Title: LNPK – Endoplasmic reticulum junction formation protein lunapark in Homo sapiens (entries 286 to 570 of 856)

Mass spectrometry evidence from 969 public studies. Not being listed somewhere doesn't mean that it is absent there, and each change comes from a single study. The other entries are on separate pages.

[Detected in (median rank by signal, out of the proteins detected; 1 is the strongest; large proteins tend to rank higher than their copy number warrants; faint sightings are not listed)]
* HGEK-16 gingival keratinocytes (Homo sapiens with Aggregatibacter actinomycetemcomitans)	#1800 of 3300 (1 study)
* differentiated neurons	#1800 of 3200 (1 study)
* lung	#2400 of 5800 (5 studies, 2200 to 3600)
* KM12C cells	#2600 of 6800 (1 study)
* kidney tubulointerstitium	#2600 of 6800 (1 study)
* high-grade glioma	#1900 of 3500 (2 studies, 1500 to 2200)
* Calu-3 cells (Homo sapiens with Severe acute respiratory syndrome coronavirus 2)	#2700 of 7400 (4 studies, 1900 to 5100)
* stem cell-derived cardiomyocyte aggregates	#2000 of 4000 (1 study)
* left atrial appendage	#1500 of 2200 (1 study)
* Capan-2 cells	#2200 of 4900 (1 study)
* Ishikawa cells	#2300 of 5400 (2 studies, 2100 to 2600)
* PeTa cells	#1900 of 3700 (1 study)
* RKO cells	#2700 of 7000 (5 studies, 1800 to 2800)
* fibroblasts (Homo sapiens with human cytomegalovirus)	#2600 of 6600 (1 study)
* HepAD38 cells	#2100 of 4400 (1 study)
* hippocampus	#2100 of 4200 (3 studies, 1100 to 2400)
* brainstem organoids	#1800 of 3000 (1 study)
* fibroblasts (Homo sapiens with Human betaherpesvirus 5)	#2700 of 6900 (1 study)
* BJ-5ta cells	#2600 of 6400 (1 study)
* CD8+ CAR-T cells	#2600 of 6400 (1 study)
* ML-2 cells	#2500 of 5800 (1 study)
* occipital cortex	#2000 of 3800 (1 study)
* hCMEC/D3 cells	#2400 of 5500 (2 studies, 2200 to 2600)
* 92-1 cells	#1800 of 2900 (1 study)
* olfactory neuroepithelial cells	#1800 of 2900 (1 study)
* MKL-1 cells (Homo sapiens with Merkel cell polyomavirus)	#2000 of 3900 (1 study)
* HD-MB03 cells	#2100 of 4300 (2 studies, 1400 to 2900)
* gingival crevicular fluid (Homo sapiens with microbial community)	#1600 of 2500 (1 study)
* prostate tumor orthograft (Homo sapiens with Mus musculus)	#1800 of 3000 (1 study)
* H460 cells	#2600 of 6500 (1 study)
* MAST109 cells	#3000 of 8700 (1 study)
* MM.1S cells	#2500 of 5900 (7 studies, 1800 to 4500)
* hepatocyte spheroids	#1900 of 3400 (2 studies, 1800 to 2000)
* ovarian carcinoma	#2200 of 4400 (1 study)
* RH36 cells	#2100 of 4300 (1 study)
* intestinal organoid monolayers (Homo sapiens with microbial community)	#2600 of 6300 (1 study)
* blood platelets	#2000 of 3700 (2 studies, 1800 to 2200)
* glioblastoma primary cells	#1800 of 3200 (1 study)
* SK-BR-3 cells	#2500 of 5700 (2 studies, 1700 to 3200)
* OVCAR-3 cells	#3000 of 8700 (2 studies, 2700 to 3300)
* temporal lobe	#2000 of 3800 (1 study)
* NB4 cells	#2300 of 4900 (2 studies, 1900 to 2700)
* MOLM-13 cells	#2900 of 7600 (2 studies, 2300 to 3400)
* HEK293 Flp-In cells	#3000 of 8400 (1 study)
* Huh7 cells (Homo sapiens with SARS coronavirus)	#2600 of 6500 (1 study)
* pancreatic islets	#2200 of 4700 (3 studies, 1700 to 3200)
* LS1034 cells	#2900 of 7900 (1 study)
* exocrine pancreas parenchyma	#2500 of 5900 (1 study)
* bladder cancer cell lines	#2300 of 4900 (1 study)
* skin	#2000 of 3700 (7 studies, 1600 to 2600)
* cervical squamous cell carcinoma cells	#2600 of 6300 (1 study)
* kidney	#2400 of 5400 (2 studies, 2200 to 2700)
* A549 cells (Homo sapiens with Influenza A virus)	#3100 of 8600 (3 studies, 2900 to 3200)
* iPSC-derived podocytes	#1900 of 3400 (1 study)
* HEK293T cells	#2500 of 5700 (32 studies, middle half 2000 to 3000)
* THP-1 macrophages	#2400 of 5200 (4 studies, 1600 to 3100)
* CA1 region of hippocampus	#2400 of 5300 (1 study)
* pancreatic β-like cell spheroids	#1600 of 2400 (1 study)
* K562 cells	#2800 of 6900 (16 studies, middle half 2200 to 3400)
* exocrine pancreas	#2500 of 5800 (2 studies, 2400 to 2700)
* CD4+ CAR-T cells	#2400 of 5100 (1 study)
* mobilized peripheral blood CD34+ cells	#3000 of 8300 (1 study)
* THP-1 macrophages (Homo sapiens with Vaccinia virus)	#2800 of 7200 (1 study)
* left ventricle	#2400 of 5000 (5 studies, 2100 to 3000)
* pancreatic neuroendocrine neoplasm	#2800 of 7000 (1 study)
* HGEK-16 gingival keratinocytes	#1900 of 3100 (1 study)
* JHOC-5 cells	#2800 of 6900 (2 studies, 2700 to 2900)
* left ventricle myocardium	#1800 of 2700 (2 studies, 1700 to 1900)
* trophectoderm stem cells	#1800 of 3000 (1 study)
* MDA-MB-231 cells	#2500 of 5300 (24 studies, middle half 2000 to 2900)
* neuroepithelial stem cells	#1900 of 3200 (1 study)
* frontal cortex	#2200 of 4100 (3 studies, 1600 to 2500)
* blastocyst	#2600 of 5800 (1 study)
* bone marrow plasma cells	#2100 of 3900 (1 study)
* intestine	#1700 of 2600 (1 study)
* microglia	#2900 of 7200 (1 study)
* DKFZ-BT40 cells	#2500 of 5600 (1 study)
* midbrain organoids	#2200 of 4400 (2 studies, 1400 to 3100)
* OECM-1 cells	#2800 of 6700 (1 study)
* neural progenitor cells	#2900 of 7300 (3 studies, 1200 to 3000)
* BJ fibroblasts	#1700 of 2500 (1 study)
* HCCLM3 cells	#2600 of 5800 (1 study)
* SK-OV-3 cells	#2400 of 4800 (3 studies, 1500 to 2700)
* NCI-H929 cells	#3200 of 8500 (1 study)
* right atrium	#2500 of 5200 (2 studies, 2000 to 3000)
* prostate cancer cells	#3400 of 9600 (1 study)
* DLD-1 cells	#3300 of 8900 (3 studies, 2900 to 3600)
* esophagus	#2600 of 5800 (3 studies, 2300 to 3300)
* soleus muscle	#2400 of 4700 (2 studies, 1400 to 3300)
* bronchial epithelial cells (Homo sapiens with Severe acute respiratory syndrome-related coronavirus)	#2600 of 5400 (1 study)
* tonsil	#2500 of 5000 (1 study)
* right ventricle myocardium	#1800 of 2600 (1 study)
* C3A cells	#2100 of 3400 (1 study)
* acute myeloid leukemia cells	#2300 of 4300 (1 study)
* EA.hy926 cells	#3100 of 7900 (2 studies, 1900 to 4300)
* COR-L24 cells	#3200 of 8500 (1 study)
* SGBS preadipocytes	#1800 of 2600 (1 study)
* HUVEC-CS cells	#2700 of 5900 (1 study)
* T-REx-293 cells	#3000 of 7100 (2 studies, 2700 to 3200)
* PC-3 and PC-3M cells	#1800 of 2600 (1 study)
* AMO-1 cells	#2200 of 3900 (2 studies, 1700 to 2800)
* patient-derived tumoroids	#2900 of 6600 (1 study)
* cerebellum	#2200 of 3700 (4 studies, 870 to 2500)
* HGEK-16 gingival keratinocytes (Homo sapiens with Aggregatibacter aphrophilus with Aggregatibacter actinomycetemcomitans)	#2000 of 3300 (1 study)
* PLB-985 cells	#2700 of 5900 (1 study)
* A549-hACE2 cells	#2900 of 6700 (1 study)
* lymphoma cell lines	#3400 of 9100 (1 study)
* pancreatic duct-like organoids	#2300 of 4200 (1 study)
* HGEK-16 gingival keratinocytes (Homo sapiens with Aggregatibacter aphrophilus)	#2000 of 3300 (1 study)
* bronchoalveolar lavage fluid	#2400 of 4600 (1 study)
* SEM cells	#3200 of 8100 (1 study)
* dental pulp stem cells	#2400 of 4400 (1 study)
* BEAS-2B cells	#2600 of 5200 (2 studies, 1800 to 3300)
* ovarian tumor	#3100 of 7300 (3 studies, 2400 to 3100)
* BT-549 cells	#3100 of 7200 (2 studies, 2900 to 3200)
* bronchial epithelial cells	#2700 of 5500 (1 study)
* SK-N-SH cells (Homo sapiens with Severe acute respiratory syndrome coronavirus 2)	#2400 of 4600 (1 study)
* skin-derived mast cells	#2300 of 4100 (1 study)
* SU.86.86 cells	#3200 of 7900 (1 study)
* Kasumi-1 cells	#2600 of 5000 (2 studies, 2300 to 2800)
* right atrial appendage	#2300 of 3900 (1 study)
* EBC-1 cells	#3000 of 7100 (1 study)
* SW1990 cells	#3000 of 7000 (1 study)
* skull bone marrow	#2400 of 4300 (1 study)
* AML cells	#2800 of 5800 (4 studies, 1700 to 3800)
* colon mucosa	#2400 of 4600 (2 studies, 2400 to 2500)
* A549 cells	#3000 of 7100 (20 studies, middle half 2700 to 3500)
* bone marrow stromal stem cells	#2200 of 3700 (1 study)
* bronchial epithelial cells (Homo sapiens with Severe acute respiratory syndrome coronavirus 2)	#2700 of 5400 (1 study)
* intermediate monocytes	#2300 of 4100 (1 study)
* A549-hACE2 cells (Homo sapiens with Severe acute respiratory syndrome coronavirus 2)	#3000 of 6700 (1 study)
* pancreatic stroma	#2700 of 5300 (1 study)
* 293T cells	#3200 of 7600 (1 study)
* Panc 10.05 cells	#2700 of 5500 (1 study)
* Huh7 cells (Homo sapiens with Severe acute respiratory syndrome coronavirus 2)	#3200 of 7600 (1 study)
* placental villi (Homo sapiens with Zika virus)	#2100 of 3200 (1 study)
* thyroid gland	#2400 of 4100 (2 studies, 2000 to 2700)
* pelvis bone marrow	#2700 of 5500 (1 study)
* olfactory mucosa	#2100 of 3300 (1 study)
* HSMM-C3 cells	#2400 of 4100 (1 study)
* K029A cells	#2900 of 6300 (1 study)
* T47D cells	#2800 of 5700 (4 studies, 1700 to 3200)
* IMR-90 cells	#3200 of 7500 (1 study)
* HEL cells	#2800 of 5500 (1 study)
* pancreatic tumor	#3400 of 8200 (2 studies, 3100 to 3700)
* EGI-1 cells	#2800 of 5800 (1 study)
* colon cancer cells	#2900 of 6100 (1 study)
* RPE1 cells	#2700 of 5100 (2 studies, 2600 to 2700)
* 293T cells (Homo sapiens with Severe acute respiratory syndrome coronavirus 2)	#3300 of 7600 (1 study)
* A2780 cells	#3000 of 6300 (2 studies, 2600 to 3400)
* LP-1 cells	#3400 of 8100 (1 study)
* podocytes	#2000 of 2900 (1 study)
* KG-1 cells	#2900 of 6000 (1 study)
* Jurkat cells	#3300 of 7500 (9 studies, middle half 2900 to 4100)
* keratinocytes	#2400 of 4000 (5 studies, 2100 to 2700)
* SKM-1 cells	#2900 of 6000 (1 study)
* left atrium	#2800 of 5300 (1 study)
* NCI-H2030 cells	#2900 of 5600 (2 studies, 2400 to 3300)
* HAP1 cells	#3200 of 7100 (9 studies, middle half 3000 to 3600)
* KM12SM cells	#3100 of 6700 (1 study)
* T cells	#2600 of 4800 (4 studies, 2200 to 3100)
* luminal progenitor cells	#2900 of 5800 (1 study)
* SK-N-BE(2)-C cells	#2600 of 4700 (1 study)
* SCC-25 cells	#2200 of 3300 (1 study)
* HCT-15 cells	#2900 of 5900 (2 studies, 2500 to 3400)
* liver endothelial cells	#3500 of 8400 (1 study)
* D283 Med cells	#3800 of 9600 (1 study)
* PL-21 cells	#2900 of 5700 (1 study)
* GSC456 glioblastoma stem cells	#3200 of 7000 (1 study)
* THP-1 cells	#3000 of 6100 (8 studies, middle half 2500 to 3400)
* pancreatic cancer cell lines	#2300 of 3500 (1 study)
* colorectal cancer organoids	#3100 of 6300 (2 studies, 1700 to 4500)
* MV4-11 cells	#3200 of 6700 (5 studies, 2900 to 4100)
* SK-MEL-147 cells	#3500 of 8000 (1 study)
* chronic lymphocytic leukemia cells	#2500 of 4000 (2 studies, 2200 to 2800)
* colon	#2600 of 4600 (4 studies, 1800 to 3000)
* LS174T cells	#3000 of 6000 (1 study)
* OCI-AML5 cells	#3000 of 5900 (1 study)
* peripheral blood leukocytes	#2500 of 4100 (1 study)
* T2 cells	#2700 of 4700 (1 study)
* AsPC-1 cells	#3200 of 6700 (1 study)
* stratum corneum	#2300 of 3500 (1 study)
* vertebra bone marrow	#2900 of 5400 (1 study)
* placental villi	#2200 of 3200 (1 study)
* urothelial tumoroids	#2400 of 3800 (1 study)
* SW480 cells	#3400 of 7400 (6 studies, 2100 to 4200)
* DU145 cells	#3100 of 6200 (2 studies, 3100 to 3200)
* HSC-6 cells	#2300 of 3200 (1 study)
* U2OS cells	#3200 of 6700 (12 studies, middle half 3000 to 3600)
* giant cell tumor of bone cells	#3300 of 7000 (1 study)
* iPSC-derived endothelial cells	#3300 of 6700 (1 study)
* DAOY cells	#3100 of 5900 (2 studies, 2800 to 3400)
* SNU-423 cells	#3200 of 6600 (1 study)
* SW620 cells	#3300 of 6800 (3 studies, 3300 to 4500)
* iPSC-derived astrocytes (Homo sapiens with JC polyomavirus)	#3500 of 7600 (1 study)
* NCI-H1975 cells	#3600 of 7900 (1 study)
* hippocampal graft (Homo sapiens with Mus musculus)	#3500 of 7600 (1 study)
* U937 cells	#3100 of 6100 (4 studies, 2500 to 4800)
* LNCaP cells	#3200 of 6300 (5 studies, 2400 to 3600)
* monocytes	#2500 of 3900 (1 study)
* KBM-7 cells	#3500 of 7500 (1 study)
* MDA-MB-231-LM2 cells	#3000 of 5600 (1 study)
* OMM2.5 cells	#2300 of 3400 (1 study)
* LS180 cells	#4200 of 11000 (1 study)
* H1299 cells	#3500 of 7300 (3 studies, 2700 to 3700)
* MD55A3 cells	#3600 of 7700 (1 study)
* MDA-MB-468 cells	#3700 of 8200 (2 studies, 3500 to 3800)
* urinary bladder	#2800 of 4600 (1 study)
* HLE-B3 cells	#2800 of 4600 (1 study)
* MEG-01 cells	#3500 of 7300 (2 studies, 3100 to 3900)
* monocyte-derived mature dendritic cells	#2600 of 3900 (1 study)
* DKFZ-BT66 cells	#3100 of 5700 (1 study)
* A549 cells (Homo sapiens with Human adenovirus C serotype 5)	#3100 of 5600 (1 study)
* ileum	#2500 of 3500 (1 study)
* iPSC-derived retinal pigment epithelium	#3600 of 7600 (1 study)
* Caco-2 cells (Homo sapiens with Severe acute respiratory syndrome coronavirus 2)	#3000 of 5100 (2 studies, 2500 to 3400)
* HUVEC	#3900 of 8500 (3 studies, 3100 to 5200)
* HEK293T cells (Homo sapiens with Severe acute respiratory syndrome coronavirus 2)	#3000 of 5200 (1 study)
* SUM159PT cells	#3300 of 6000 (4 studies, 1900 to 3600)
* intestinal epithelial cell monolayers	#3100 of 5500 (1 study)
* NIH:OVCAR-3 cells	#3000 of 4900 (1 study)
* T-ALL cells	#3700 of 7500 (1 study)
* TEX cells	#3500 of 6800 (1 study)
* Calu-3 cells	#3700 of 7400 (2 studies, 2600 to 4800)
* Huh7 xenograft tumor (Homo sapiens with Mus musculus)	#2800 of 4400 (1 study)
* HPNE cells	#3000 of 4900 (1 study)
* RS4;11 cells	#3300 of 5800 (1 study)
* peripheral blood leukemia cells	#3200 of 5600 (3 studies, 3000 to 3400)
* LNCaP AI cells	#3500 of 6700 (1 study)
* KM12 cells	#3200 of 5500 (2 studies, 2800 to 3600)
* MRC-5 cells	#3000 of 4700 (2 studies, 2200 to 3800)
* memory T cells	#3200 of 5500 (1 study)
* A1847 cells	#2900 of 4400 (1 study)
* Mono-Mac-6 cells	#3400 of 6000 (1 study)
* SK-MEL-2 cells	#3500 of 6600 (1 study)
* organotypic epidermis	#3600 of 6700 (1 study)
* HCC1937 cells	#2800 of 4100 (1 study)
* blood outgrowth endothelial cells	#4000 of 8300 (1 study)
* kidney cortex	#3500 of 6200 (1 study)
* HEL92.1.7 cells	#3400 of 5800 (1 study)
* MOLT-4 cells	#3500 of 6100 (1 study)
* AGS cells	#3600 of 6500 (2 studies, 3200 to 3900)
* Panc-1 cells	#3600 of 6600 (5 studies, 2900 to 4100)
* Huh7 cells (Homo sapiens with MERS coronavirus)	#3700 of 6900 (1 study)
* ovarian clear cell carcinoma cells	#3500 of 6100 (1 study)
* stem cell-derived cerebral organoids	#3300 of 5600 (1 study)
* tumor	#3500 of 6200 (1 study)
* H4 cells	#3200 of 5100 (1 study)
* HCT116 cells	#3800 of 7000 (14 studies, middle half 3200 to 4300)
* CD4+CCR6+ T cells	#3200 of 5000 (1 study)
* MM6 cells	#3500 of 5900 (1 study)
* OVSAHO cells	#3200 of 5000 (1 study)
* NCI-H1568 cells	#3800 of 7200 (1 study)
* stem cell-derived islets	#3100 of 4700 (1 study)
* tumor pericytes	#3400 of 5600 (1 study)
* NCI-H292 cells	#3500 of 6000 (1 study)
* AML blasts	#3500 of 5800 (2 studies, 3000 to 4000)
* A375R cells	#3400 of 5600 (1 study)
* induced pluripotent stem cells	#4100 of 7800 (7 studies, 1800 to 6600)
* SET-2 cells	#3500 of 5900 (1 study)
* embryonic stem cells	#4400 of 9000 (3 studies, 3100 to 5000)
* iPSC-derived midbrain progenitor cells	#3800 of 6700 (1 study)
* MIA PaCa-2 cells	#3600 of 6100 (7 studies, 2700 to 4400)
* AC16 cells (Homo sapiens with Severe acute respiratory syndrome coronavirus 2)	#3100 of 4400 (1 study)
* HMy2.C1R cells	#4100 of 7700 (1 study)
* EOL-1 cells	#3600 of 5900 (1 study)
* BLM cells	#4100 of 7700 (1 study)
* OCI-Ly1 cells	#4200 of 7900 (1 study)
* OVCAR-8 cells	#3700 of 6300 (2 studies, 3500 to 4000)
* HPAF-II cells	#3300 of 4900 (1 study)
* HPAC cells	#3700 of 6100 (1 study)
* A375 cells	#3800 of 6400 (6 studies, 1800 to 4800)
* OCI-AML3 cells	#3700 of 6000 (1 study)
* A549-ACE2 cells	#3600 of 5700 (3 studies, 3500 to 4300)
* SIG-M5 cells	#3600 of 5800 (1 study)
* KM12L4a cells	#3600 of 5600 (1 study)
* pluripotent stem cells	#3600 of 5600 (1 study)
* Ewing sarcoma cells	#4100 of 7300 (1 study)
* JJN-3 cells	#4400 of 8400 (1 study)
* head and neck squamous cell carcinoma tumor	#4600 of 9200 (1 study)
* A431 cells	#4300 of 8000 (2 studies, 4300 to 4400)
* Hep3B2.1-7 cells	#3900 of 6600 (1 study)
* OCI-AML2 cells	#3800 of 6100 (1 study)
* Burkitt lymphoma tumor	#3400 of 4900 (1 study)
* 1321N1 cells	#5100 of 11000 (1 study)